Protein content of formalin-fixed paraffin-embedded human medulloblastoma tumour tissue (1 to 250 of 8277)

Medulloblastoma is a malignant embryonal tumour of the cerebellum, mostly seen in children. It is divided into molecular subgroups (WNT, SHH, Group 3 and Group 4) that differ in outcome, and MYC activation is characteristic of the high-risk Group 3 tumours. Thin sections of archived formalin-fixed, paraffin-embedded surgical specimens from patients of mixed subgroups were deparaffinized, lysed and digested. This page pools all the tumours together.

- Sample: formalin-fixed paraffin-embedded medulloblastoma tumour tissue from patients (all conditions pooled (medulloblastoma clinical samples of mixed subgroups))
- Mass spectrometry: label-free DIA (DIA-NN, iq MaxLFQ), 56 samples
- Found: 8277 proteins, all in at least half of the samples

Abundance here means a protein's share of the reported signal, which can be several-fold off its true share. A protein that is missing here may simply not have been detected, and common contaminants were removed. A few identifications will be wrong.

| Rank | Symbol | Amount (%) | Found in |
| --- | --- | --- | --- |
| 1 | H4C1 | 4.1 | 56/56 |
| 2 | HBA1 | 3.6 | 56/56 |
| 3 | TUBA1A | 1.5 | 49/56 |
| 4 | GFAP | 1.4 | 56/56 |
| 5 | VIM | 1.1 | 56/56 |
| 6 | TUBB | 1.1 | 40/56 |
| 7 | H2BC5 | 1.1 | 29/56 |
| 8 | ALB | 1.1 | 56/56 |
| 9 | HNRNPA2B1 | 0.88 | 56/56 |
| 10 | HBB | 0.7 | 56/56 |
| 11 | GAPDH | 0.7 | 56/56 |
| 12 | HNRNPA1 | 0.56 | 56/56 |
| 13 | HNRNPC | 0.52 | 56/56 |
| 14 | ACTB/ACTG1 | 0.51 | 56/56 |
| 15 | EEF1A2 | 0.45 | 56/56 |
| 16 | UBB/UBC/RPS27A/… | 0.45 | 55/56 |
| 17 | H1-2 | 0.44 | 49/56 |
| 18 | TPI1 | 0.42 | 56/56 |
| 19 | PKM | 0.37 | 56/56 |
| 20 | PRDX1 | 0.37 | 56/56 |
| 21 | H2AZ1/H2AZ2 | 0.36 | 56/56 |
| 22 | TUBB6 | 0.36 | 56/56 |
| 23 | HSPA8 | 0.35 | 56/56 |
| 24 | FGB | 0.33 | 56/56 |
| 25 | ATP5F1A | 0.33 | 56/56 |
| 26 | RPS27A | 0.33 | 30/56 |
| 27 | TUBB2A/TUBB2B | 0.32 | 56/56 |
| 28 | ACTBL2 | 0.31 | 56/56 |
| 29 | HNRNPK | 0.3 | 56/56 |
| 30 | PEBP1 | 0.3 | 56/56 |
| 31 | DPYSL3 | 0.3 | 56/56 |
| 32 | H1-5 | 0.29 | 56/56 |
| 33 | ATP5F1B | 0.29 | 56/56 |
| 34 | PPIA | 0.29 | 56/56 |
| 35 | HNRNPU | 0.29 | 56/56 |
| 36 | STMN1 | 0.29 | 56/56 |
| 37 | HBD | 0.28 | 56/56 |
| 38 | DPYSL2 | 0.28 | 56/56 |
| 39 | TUBB3 | 0.26 | 56/56 |
| 40 | CKB | 0.25 | 56/56 |
| 41 | PRDX2 | 0.25 | 56/56 |
| 42 | SRSF3 | 0.25 | 56/56 |
| 43 | TUBA4A | 0.24 | 56/56 |
| 44 | FGG | 0.24 | 56/56 |
| 45 | COL6A3 | 0.24 | 56/56 |
| 46 | DDX39A/DDX39B | 0.21 | 56/56 |
| 47 | HNRNPM | 0.2 | 56/56 |
| 48 | FGA | 0.2 | 56/56 |
| 49 | FSCN1 | 0.2 | 56/56 |
| 50 | HSPA1A/HSPA1B | 0.2 | 56/56 |
| 51 | HP1BP3 | 0.19 | 56/56 |
| 52 | COL1A1 | 0.19 | 56/56 |
| 53 | ENO1 | 0.18 | 56/56 |
| 54 | EEF1A1/EEF1A1P5 | 0.18 | 56/56 |
| 55 | RPSA | 0.18 | 40/56 |
| 56 | LMNB1 | 0.18 | 56/56 |
| 57 | SRSF7 | 0.17 | 56/56 |
| 58 | MAP1B | 0.17 | 56/56 |
| 59 | COL1A2 | 0.17 | 56/56 |
| 60 | RPL13 | 0.16 | 56/56 |
| 61 | MACROH2A1 | 0.15 | 56/56 |
| 62 | HNRNPD | 0.15 | 56/56 |
| 63 | COL6A2 | 0.15 | 56/56 |
| 64 | CRYAB | 0.15 | 56/56 |
| 65 | EEF2 | 0.15 | 56/56 |
| 66 | GANAB | 0.15 | 56/56 |
| 67 | HSP90AA1 | 0.15 | 56/56 |
| 68 | XRCC5 | 0.15 | 56/56 |
| 69 | TUBB2B | 0.14 | 40/56 |
| 70 | HSPD1 | 0.14 | 56/56 |
| 71 | CLTC | 0.14 | 56/56 |
| 72 | LDHB | 0.14 | 56/56 |
| 73 | NCL | 0.14 | 56/56 |
| 74 | COL6A1 | 0.14 | 56/56 |
| 75 | H3-7 | 0.14 | 56/56 |
| 76 | FN1 | 0.14 | 56/56 |
| 77 | HSP90AB1 | 0.14 | 56/56 |
| 78 | ANXA5 | 0.14 | 56/56 |
| 79 | NONO | 0.14 | 56/56 |
| 80 | DYNC1H1 | 0.14 | 56/56 |
| 81 | HSP90B1 | 0.14 | 56/56 |
| 82 | PARK7 | 0.13 | 56/56 |
| 83 | MATR3 | 0.13 | 56/56 |
| 84 | CRMP1 | 0.13 | 56/56 |
| 85 | ILF3 | 0.13 | 56/56 |
| 86 | YWHAE | 0.13 | 56/56 |
| 87 | MDH2 | 0.13 | 56/56 |
| 88 | TUBB4B | 0.13 | 46/56 |
| 89 | ALDOA | 0.13 | 56/56 |
| 90 | PDIA3 | 0.13 | 56/56 |
| 91 | SFPQ | 0.12 | 56/56 |
| 92 | DDX17 | 0.12 | 56/56 |
| 93 | DDAH2 | 0.12 | 56/56 |
| 94 | TF | 0.12 | 56/56 |
| 95 | HSPE1 | 0.12 | 56/56 |
| 96 | DHX9 | 0.12 | 56/56 |
| 97 | XRCC6 | 0.12 | 56/56 |
| 98 | TUFM | 0.12 | 56/56 |
| 99 | ILF2 | 0.12 | 56/56 |
| 100 | VDAC2 | 0.12 | 56/56 |
| 101 | DPYSL4 | 0.12 | 56/56 |
| 102 | SRSF1 | 0.12 | 56/56 |
| 103 | NCAM1 | 0.12 | 56/56 |
| 104 | RBMX | 0.11 | 56/56 |
| 105 | RAN | 0.11 | 56/56 |
| 106 | HP | 0.11 | 56/56 |
| 107 | KHSRP | 0.11 | 56/56 |
| 108 | TRIM28 | 0.11 | 56/56 |
| 109 | PGD | 0.11 | 56/56 |
| 110 | PGK1 | 0.11 | 56/56 |
| 111 | IGHA1 | 0.11 | 56/56 |
| 112 | NME1 | 0.11 | 56/56 |
| 113 | HSPA5 | 0.11 | 56/56 |
| 114 | LDHA | 0.11 | 56/56 |
| 115 | RPS26/RPS26P11 | 0.11 | 53/56 |
| 116 | CAND1 | 0.11 | 56/56 |
| 117 | PHB1 | 0.1 | 56/56 |
| 118 | KPNB1 | 0.1 | 56/56 |
| 119 | APOA1 | 0.1 | 56/56 |
| 120 | HNRNPL | 0.1 | 56/56 |
| 121 | PRKDC | 0.1 | 56/56 |
| 122 | VCP | 0.1 | 56/56 |
| 123 | GPI | 0.1 | 56/56 |
| 124 | AKR1A1 | 0.1 | 56/56 |
| 125 | PARP1 | 0.1 | 56/56 |
| 126 | H2AX | 0.1 | 50/56 |
| 127 | STIP1 | 0.1 | 56/56 |
| 128 | HNRNPH3 | 0.099 | 56/56 |
| 129 | CA1 | 0.097 | 56/56 |
| 130 | YWHAZ | 0.097 | 56/56 |
| 131 | PRDX5 | 0.096 | 56/56 |
| 132 | PFN1 | 0.096 | 56/56 |
| 133 | PAFAH1B2 | 0.095 | 56/56 |
| 134 | UBE2N | 0.095 | 56/56 |
| 135 | RPL24 | 0.095 | 56/56 |
| 136 | A2M | 0.095 | 56/56 |
| 137 | HNRNPA0 | 0.094 | 56/56 |
| 138 | RAP1B | 0.092 | 55/56 |
| 139 | ARPC3 | 0.092 | 56/56 |
| 140 | IDH2 | 0.092 | 56/56 |
| 141 | CCT8 | 0.09 | 56/56 |
| 142 | SUMO2 | 0.089 | 41/56 |
| 143 | RPL4 | 0.089 | 56/56 |
| 144 | PPP2R1A | 0.089 | 56/56 |
| 145 | SPTAN1 | 0.089 | 56/56 |
| 146 | RPL6 | 0.088 | 56/56 |
| 147 | TCP1 | 0.088 | 56/56 |
| 148 | HNRNPH1 | 0.088 | 56/56 |
| 149 | ATP6V1A | 0.088 | 56/56 |
| 150 | RPS3 | 0.088 | 56/56 |
| 151 | LSM3 | 0.088 | 56/56 |
| 152 | TKT | 0.087 | 56/56 |
| 153 | HK1 | 0.087 | 56/56 |
| 154 | NPEPPS | 0.087 | 56/56 |
| 155 | RPS23 | 0.087 | 56/56 |
| 156 | PGLS | 0.085 | 56/56 |
| 157 | IGHG1 | 0.085 | 40/56 |
| 158 | HNRNPR | 0.084 | 56/56 |
| 159 | RPL7 | 0.084 | 56/56 |
| 160 | UBA1 | 0.084 | 56/56 |
| 161 | RPL12 | 0.082 | 56/56 |
| 162 | FLNA | 0.082 | 56/56 |
| 163 | HSPG2 | 0.082 | 56/56 |
| 164 | HMGB1 | 0.082 | 56/56 |
| 165 | C3 | 0.081 | 56/56 |
| 166 | HSPA9 | 0.081 | 56/56 |
| 167 | PPIB | 0.079 | 56/56 |
| 168 | UCHL1 | 0.079 | 56/56 |
| 169 | MACROH2A2 | 0.079 | 56/56 |
| 170 | HNRNPA3 | 0.078 | 56/56 |
| 171 | RPSA2/RPSA | 0.077 | 55/56 |
| 172 | FUBP1 | 0.077 | 56/56 |
| 173 | RPS15A | 0.077 | 56/56 |
| 174 | GOT2 | 0.076 | 56/56 |
| 175 | ALDH7A1 | 0.076 | 56/56 |
| 176 | CS | 0.076 | 56/56 |
| 177 | LMNB2 | 0.076 | 56/56 |
| 178 | DBN1 | 0.076 | 56/56 |
| 179 | PAFAH1B3 | 0.075 | 56/56 |
| 180 | ACO2 | 0.075 | 56/56 |
| 181 | RTCB | 0.075 | 56/56 |
| 182 | DHX15 | 0.075 | 56/56 |
| 183 | AHCY | 0.074 | 56/56 |
| 184 | RPS9 | 0.074 | 56/56 |
| 185 | TUBA1B/TUBA1A/TUBA1C | 0.074 | 29/56 |
| 186 | MAP2 | 0.074 | 56/56 |
| 187 | MYH9 | 0.074 | 56/56 |
| 188 | H2BC12L | 0.074 | 44/56 |
| 189 | ATP6V1B2 | 0.073 | 56/56 |
| 190 | FAU | 0.073 | 40/56 |
| 191 | SPTBN1 | 0.073 | 56/56 |
| 192 | PRDX6 | 0.073 | 56/56 |
| 193 | RPS2 | 0.073 | 56/56 |
| 194 | RPL8 | 0.072 | 56/56 |
| 195 | AK1 | 0.072 | 56/56 |
| 196 | RACK1 | 0.072 | 56/56 |
| 197 | RUVBL1 | 0.072 | 56/56 |
| 198 | PABPC1 | 0.072 | 56/56 |
| 199 | STXBP1 | 0.072 | 56/56 |
| 200 | SHMT2 | 0.072 | 56/56 |
| 201 | RBM14 | 0.072 | 56/56 |
| 202 | PGAM2/PGAM1 | 0.071 | 42/56 |
| 203 | CANX | 0.071 | 56/56 |
| 204 | DDX5 | 0.071 | 56/56 |
| 205 | NUDT21 | 0.07 | 56/56 |
| 206 | LRRC47 | 0.07 | 56/56 |
| 207 | GSN | 0.07 | 56/56 |
| 208 | RPL15 | 0.07 | 56/56 |
| 209 | PGRMC1 | 0.07 | 56/56 |
| 210 | RPS14 | 0.069 | 56/56 |
| 211 | RAB11B | 0.069 | 55/56 |
| 212 | CACNA2D1 | 0.069 | 56/56 |
| 213 | CALR | 0.069 | 56/56 |
| 214 | PPA1 | 0.068 | 56/56 |
| 215 | RPS25 | 0.068 | 55/56 |
| 216 | H1-0 | 0.068 | 56/56 |
| 217 | HNRNPUL2 | 0.067 | 56/56 |
| 218 | RPS4X | 0.067 | 56/56 |
| 219 | NSF | 0.066 | 56/56 |
| 220 | RALY | 0.066 | 56/56 |
| 221 | IGKV3-20 | 0.066 | 56/56 |
| 222 | ACLY | 0.066 | 56/56 |
| 223 | DPYSL5 | 0.066 | 56/56 |
| 224 | RPL7A | 0.066 | 56/56 |
| 225 | HMGB1P1/HMGB1 | 0.066 | 40/56 |
| 226 | YWHAG | 0.065 | 56/56 |
| 227 | GDI1 | 0.065 | 56/56 |
| 228 | AKR1B1 | 0.065 | 56/56 |
| 229 | CALM1/CALM2/CALM3 | 0.065 | 56/56 |
| 230 | HMGB2 | 0.065 | 56/56 |
| 231 | EEF1G | 0.065 | 56/56 |
| 232 | ELAVL1 | 0.065 | 56/56 |
| 233 | RPL18 | 0.064 | 56/56 |
| 234 | CIRBP | 0.064 | 56/56 |
| 235 | RPS19 | 0.064 | 56/56 |
| 236 | SNRPD3 | 0.064 | 56/56 |
| 237 | PCBP1 | 0.064 | 56/56 |
| 238 | TRYP | 0.063 | 56/56 |
| 239 | RPLP0 | 0.063 | 56/56 |
| 240 | RCC2 | 0.063 | 56/56 |
| 241 | HNRNPDL | 0.063 | 56/56 |
| 242 | RPL35A | 0.062 | 56/56 |
| 243 | COL4A2 | 0.062 | 56/56 |
| 244 | CTSD | 0.062 | 56/56 |
| 245 | CCT4 | 0.062 | 56/56 |
| 246 | RPS18 | 0.062 | 56/56 |
| 247 | PLEC | 0.062 | 56/56 |
| 248 | CCT2 | 0.062 | 56/56 |
| 249 | PFN2 | 0.062 | 56/56 |
| 250 | ATP5F1C | 0.061 | 56/56 |

Histones, tubulins and heterogeneous nuclear ribonucleoproteins rank at the top, as expected for densely cellular tumour tissue. The glial marker GFAP ranks fourth, above neuronal-lineage proteins typical of medulloblastoma cells such as beta-III tubulin, stathmin and the DPYSL collapsin-response mediators, so non-tumour glial cells contribute substantially to the material. Hemoglobin, albumin and fibrinogen are highly ranked because resected tissue retains blood.